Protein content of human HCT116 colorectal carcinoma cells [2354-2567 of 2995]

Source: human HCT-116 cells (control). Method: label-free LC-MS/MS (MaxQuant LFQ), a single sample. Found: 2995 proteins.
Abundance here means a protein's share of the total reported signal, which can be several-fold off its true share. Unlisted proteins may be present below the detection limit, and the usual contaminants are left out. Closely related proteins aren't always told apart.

| gene | protein | amount (ppm) |
| --- | --- | --- |
| TSG101 | Tumor susceptibility gene 101 protein | 16 |
| CDK9 | Cyclin-dependent kinase 9 | 16 |
| PMM2 | Phosphomannomutase 2 | 16 |
| MRPS27 | Small ribosomal subunit protein mS27 | 16 |
| SRA1 | Steroid receptor RNA activator 1 | 16 |
| TTC9C | Tetratricopeptide repeat protein 9C | 16 |
| NR2C2AP | Nuclear receptor 2C2-associated protein | 16 |
| RBM26 | RNA-binding protein 26 | 16 |
| CD2AP | CD2-associated protein | 16 |
| ASPSCR1 | Tether containing UBX domain for GLUT4 | 16 |
| MAOB | Amine oxidase [flavin-containing] B | 16 |
| EXOC1 | Exocyst complex component 1 | 16 |
| RAB11FIP1 | Rab11 family-interacting protein 1 | 16 |
| SAAL1 | Protein SAAL1 | 16 |
| TMEM43 | Transmembrane protein 43 | 16 |
| PTPN6 | Tyrosine-protein phosphatase non-receptor type 6 | 16 |
| LARP7 | La-related protein 7 | 16 |
| ATG5 | Autophagy protein 5 | 16 |
| PPP4C | Serine/threonine-protein phosphatase 4 catalytic subunit | 16 |
| AFG2B | ATPase family gene 2 protein homolog B | 16 |
| NCBP3 | Nuclear cap-binding protein subunit 3 | 16 |
| OXSM | 3-oxoacyl-[acyl-carrier-protein] synthase, mitochondrial | 16 |
| DDX49 | Probable ATP-dependent RNA helicase DDX49 | 16 |
| BRCC3 | Lys-63-specific deubiquitinase BRCC36 | 16 |
| MRPS18A | Large ribosomal subunit protein mL66 | 16 |
| ADAM9 | Disintegrin and metalloproteinase domain-containing protein 9 | 16 |
| MRPS12 | Small ribosomal subunit protein uS12m | 16 |
| MRPL33 | Large ribosomal subunit protein bL33m | 16 |
| GCA | Grancalcin | 16 |
| ATP6V1H | V-type proton ATPase subunit H | 16 |
| COQ9 | Ubiquinone biosynthesis protein COQ9, mitochondrial | 16 |
| KIF4A/KIF4B | Chromosome-associated kinesin KIF4A | 16 |
| TBK1 | Serine/threonine-protein kinase TBK1 | 16 |
| COPS7B | COP9 signalosome complex subunit 7b | 16 |
| LARS2 | Leucine--tRNA ligase, mitochondrial | 16 |
| KDM3B | Lysine-specific demethylase 3B | 16 |
| PTPN2 | Tyrosine-protein phosphatase non-receptor type 2 | 16 |
| QRSL1 | Glutamyl-tRNA(Gln) amidotransferase subunit A, mitochondrial | 16 |
| SNX27 | Sorting nexin-27 | 16 |
| PDIA5 | Protein disulfide-isomerase A5 | 16 |
| FKBP15 | FK506-binding protein 15 | 16 |
| MMTAG2 | Multiple myeloma tumor-associated protein 2 | 16 |
| KGD4 | Alpha-ketoglutarate dehydrogenase component 4 | 15 |
| MSI2 | RNA-binding protein Musashi homolog 2 | 15 |
| MKRN2 | E3 ubiquitin-protein ligase makorin-2 | 15 |
| SDSL | Serine dehydratase-like | 15 |
| EIF2B5 | Translation initiation factor eIF2B subunit epsilon | 15 |
| SPRYD4 | SPRY domain-containing protein 4 | 15 |
| STK3 | Serine/threonine-protein kinase 3 | 15 |
| CASK | Peripheral plasma membrane protein CASK | 15 |
| RNGTT | mRNA-capping enzyme | 15 |
| DHX37 | Probable ATP-dependent RNA helicase DHX37 | 15 |
| CSNK1D/CSNK1E | Casein kinase I isoform delta | 15 |
| BRD2 | Bromodomain-containing protein 2 | 15 |
| GOPC | Golgi-associated PDZ and coiled-coil motif-containing protein | 15 |
| PTGFRN | Prostaglandin F2 receptor negative regulator | 15 |
| GOLM1 | Golgi membrane protein 1 | 15 |
| BAZ1B | Tyrosine-protein kinase BAZ1B | 15 |
| OSBPL3 | Oxysterol-binding protein-related protein 3 | 15 |
| MRPL23 | Large ribosomal subunit protein uL23m | 15 |
| CMTR1 | Cap-specific mRNA (nucleoside-2'-O-)-methyltransferase 1 | 15 |
| LARP4B | La-related protein 4B | 15 |
| CSNK1A1/CSNK1A1L | Casein kinase I isoform alpha | 15 |
| HS1BP3 | HCLS1-binding protein 3 | 15 |
| CNPY3 | Protein canopy homolog 3 | 15 |
| CNOT9 | CCR4-NOT transcription complex subunit 9 | 15 |
| COPG2/PIGB | Coatomer subunit gamma-2 | 15 |
| NUDCD3 | NudC domain-containing protein 3 | 15 |
| NELFB | Negative elongation factor B | 15 |
| TPX2 | Targeting protein for Xklp2 | 15 |
| MTX1 | Metaxin-1 | 15 |
| FAM114A2 | Protein FAM114A2 | 15 |
| CYP51A1 | Lanosterol 14-alpha demethylase | 15 |
| PPP2R5E/PPP2R5B | Serine/threonine-protein phosphatase 2A 56 kDa regulatory subunit epsilon isoform | 15 |
| CBX8 | Chromobox protein homolog 8 | 15 |
| RBM42 | RNA-binding protein 42 | 15 |
| TRAM1 | Translocating chain-associated membrane protein 1 | 15 |
| CDC40 | Pre-mRNA-processing factor 17 | 15 |
| AIFM2 | Ferroptosis suppressor protein 1 | 15 |
| NAGK | N-acetyl-D-glucosamine kinase | 14 |
| ASCC3 | Activating signal cointegrator 1 complex subunit 3 | 14 |
| CTDP1 | RNA polymerase II subunit A C-terminal domain phosphatase | 14 |
| ACAP2 | Arf-GAP with coiled-coil, ANK repeat and PH domain-containing protein 2 | 14 |
| USP36 | Ubiquitin carboxyl-terminal hydrolase 36 | 14 |
| CD55 | Complement decay-accelerating factor | 14 |
| ANAPC2 | Anaphase-promoting complex subunit 2 | 14 |
| ZFAND5 | AN1-type zinc finger protein 5 | 14 |
| SUZ12 | Polycomb protein SUZ12 | 14 |
| GLMN | Glomulin | 14 |
| PNO1 | RNA-binding protein PNO1 | 14 |
| TOX4/TOX/TOX3 | TOX high mobility group box family member 4 | 14 |
| AQR | RNA helicase aquarius | 14 |
| PLBD2 | Putative phospholipase B-like 2 | 14 |
| DNAJB4 | DnaJ homolog subfamily B member 4 | 14 |
| GTF3C5 | General transcription factor 3C polypeptide 5 | 14 |
| PRIM1 | DNA primase small subunit | 14 |
| DHCR7 | 7-dehydrocholesterol reductase | 14 |
| DPP7 | Dipeptidyl peptidase 2 | 14 |
| ETNK1 | Ethanolamine kinase 1 | 14 |
| LANCL2 | LanC-like protein 2 | 14 |
| CUL5 | Cullin-5 | 14 |
| MRPL28 | Large ribosomal subunit protein bL28m | 14 |
| CCDC134 | Coiled-coil domain-containing protein 134 | 14 |
| CIP2A | Protein CIP2A | 14 |
| KLHDC4 | Kelch domain-containing protein 4 | 14 |
| NHERF2 | Na(+)/H(+) exchange regulatory cofactor NHE-RF2 | 14 |
| LAS1L | Ribosomal biogenesis protein LAS1L | 14 |
| CCNB1 | G2/mitotic-specific cyclin-B1 | 14 |
| ADPGK | ADP-dependent glucokinase | 14 |
| PPIG | Peptidyl-prolyl cis-trans isomerase G | 14 |
| HINT2 | Adenosine 5'-monophosphoramidase HINT2 | 14 |
| MYO1D | Unconventional myosin-Id | 14 |
| ASAH1 | Acid ceramidase | 14 |
| GEMIN6 | Gem-associated protein 6 | 14 |
| FAIM | Fas apoptotic inhibitory molecule 1 | 14 |
| SIRT5 | NAD-dependent protein deacylase sirtuin-5, mitochondrial | 14 |
| NDUFA2 | NADH dehydrogenase [ubiquinone] 1 alpha subcomplex subunit 2 | 14 |
| XAB2 | Pre-mRNA-splicing factor SYF1 | 14 |
| KIF2A/KIF2B | Kinesin-like protein KIF2A | 14 |
| CDK5RAP3 | CDK5 regulatory subunit-associated protein 3 | 14 |
| SUPV3L1 | ATP-dependent RNA helicase SUPV3L1, mitochondrial | 14 |
| FAF1 | FAS-associated factor 1 | 14 |
| TRIOBP | TRIO and F-actin-binding protein | 14 |
| PUS1 | Pseudouridylate synthase 1 homolog | 14 |
| NSUN5/NSUN5P2 | 28S rRNA (cytosine-C(5))-methyltransferase | 14 |
| AAAS | Aladin | 14 |
| ZNF787 | Zinc finger protein 787 | 14 |
| EFL1 | Elongation factor-like GTPase 1 | 14 |
| PLD3 | 5'-3' exonuclease PLD3 | 14 |
| YJU2 | Splicing factor YJU2 | 13 |
| RRP7A | Ribosomal RNA-processing protein 7 homolog A | 13 |
| MRPL47 | Large ribosomal subunit protein uL29m | 13 |
| ASF1B | Histone chaperone ASF1B | 13 |
| MKI67 | Proliferation marker protein Ki-67 | 13 |
| CTU2 | Cytoplasmic tRNA 2-thiolation protein 2 | 13 |
| FCF1 | rRNA-processing protein FCF1 homolog | 13 |
| HELLS | Lymphoid-specific helicase | 13 |
| MRPL32 | Large ribosomal subunit protein bL32m | 13 |
| MRPL58 | Large ribosomal subunit protein mL62 | 13 |
| P4HA2 | Prolyl 4-hydroxylase subunit alpha-2 | 13 |
| NGDN | Neuroguidin | 13 |
| GUK1 | Guanylate kinase | 13 |
| INTS13 | Integrator complex subunit 13 | 13 |
| SETD7 | Histone-lysine N-methyltransferase SETD7 | 13 |
| PCYT2 | Ethanolamine-phosphate cytidylyltransferase | 13 |
| SGPL1 | Sphingosine-1-phosphate lyase 1 | 13 |
| ALAS1 | 5-aminolevulinate synthase, non-specific, mitochondrial | 13 |
| CBL/CBLB | E3 ubiquitin-protein ligase CBL | 13 |
| DBT | Lipoamide acyltransferase component of branched-chain alpha-keto acid dehydrogenase complex, mitochondrial | 13 |
| IPO11 | Importin-11 | 13 |
| CCDC25 | Coiled-coil domain-containing protein 25 | 13 |
| ASL | Argininosuccinate lyase | 13 |
| ELP4 | Elongator complex protein 4 | 13 |
| PITPNA | Phosphatidylinositol transfer protein alpha isoform | 13 |
| FBXO22 | F-box only protein 22 | 13 |
| MIA3 | Transport and Golgi organization protein 1 homolog | 13 |
| ASCC2 | Activating signal cointegrator 1 complex subunit 2 | 13 |
| NACC1/NACC2 | Nucleus accumbens-associated protein 1 | 13 |
| COMMD3 | COMM domain-containing protein 3 | 13 |
| ADGRE5 | Adhesion G protein-coupled receptor E5 | 13 |
| NOL3 | Nucleolar protein 3 | 13 |
| SWAP70 | Switch-associated protein 70 | 13 |
| ARID1A | AT-rich interactive domain-containing protein 1A | 13 |
| RABEP2 | Rab GTPase-binding effector protein 2 | 13 |
| ACOX1 | Peroxisomal acyl-coenzyme A oxidase 1 | 13 |
| ATE1 | Arginyl-tRNA--protein transferase 1 | 13 |
| ERI1 | 3'-5' exoribonuclease 1 | 13 |
| STK10 | Serine/threonine-protein kinase 10 | 13 |
| DCAF16 | DDB1- and CUL4-associated factor 16 | 13 |
| PON2 | Serum paraoxonase/arylesterase 2 | 13 |
| SNAPIN | SNARE-associated protein Snapin | 13 |
| PSMF1 | Proteasome inhibitor PI31 subunit | 13 |
| C8orf82 | UPF0598 protein C8orf82 | 13 |
| MAP1S | Microtubule-associated protein 1S | 13 |
| NFXL1 | NF-X1-type zinc finger protein NFXL1 | 13 |
| METTL13 | eEF1A lysine and N-terminal methyltransferase | 12 |
| CD2BP2 | CD2 antigen cytoplasmic tail-binding protein 2 | 12 |
| LYSMD2 | LysM and putative peptidoglycan-binding domain-containing protein 2 | 12 |
| RAB3GAP2 | Rab3 GTPase-activating protein non-catalytic subunit | 12 |
| DAG1 | Dystroglycan 1 | 12 |
| EXOSC8 | Exosome complex component RRP43 | 12 |
| CDC34 | Ubiquitin-conjugating enzyme E2 R1 | 12 |
| UNG | Uracil-DNA glycosylase | 12 |
| ZCCHC8 | Zinc finger CCHC domain-containing protein 8 | 12 |
| RBBP6 | E3 ubiquitin-protein ligase RBBP6 | 12 |
| RAB9A | Ras-related protein Rab-9A | 12 |
| AMFR | E3 ubiquitin-protein ligase AMFR | 12 |
| TRUB1 | Pseudouridylate synthase TRUB1 | 12 |
| NVL | Nuclear valosin-containing protein-like | 12 |
| FBXO6 | F-box only protein 6 | 12 |
| RSBN1 | Lysine-specific demethylase 9 | 12 |
| ICAM1 | Intercellular adhesion molecule 1 | 12 |
| GPRC5A | Retinoic acid-induced protein 3 | 12 |
| TOM1L1 | TOM1-like protein 1 | 12 |
| MTA1 | Metastasis-associated protein MTA1 | 12 |
| OGFOD1 | Prolyl 3-hydroxylase OGFOD1 | 12 |
| GNPNAT1 | Glucosamine 6-phosphate N-acetyltransferase | 12 |
| UBR5 | E3 ubiquitin-protein ligase UBR5 | 12 |
| PSME4 | Proteasome activator complex subunit 4 | 12 |
| DCUN1D5/DCUN1D4 | DCN1-like protein 5 | 12 |
| GGA1 | ADP-ribosylation factor-binding protein GGA1 | 12 |
| EXOC5 | Exocyst complex component 5 | 12 |
| SAMD1 | Sterile alpha motif domain-containing protein 1 | 12 |
| PURA | Transcriptional activator protein Pur-alpha | 12 |
| FERMT1 | Fermitin family homolog 1 | 12 |
| DNMBP | Dynamin-binding protein | 12 |
| ELP3 | Elongator complex protein 3 | 12 |
| RTCA | RNA 3'-terminal phosphate cyclase | 12 |
| KIFC1 | Kinesin-like protein KIFC1 | 12 |
| KIF23 | Kinesin-like protein KIF23 | 12 |
| AP1S1/AP1S2 | AP-1 complex subunit sigma-1A | 12 |
| CCDC12 | Coiled-coil domain-containing protein 12 | 12 |
| PRMT3 | Protein arginine N-methyltransferase 3 | 12 |
| PPP6R1 | Serine/threonine-protein phosphatase 6 regulatory subunit 1 | 12 |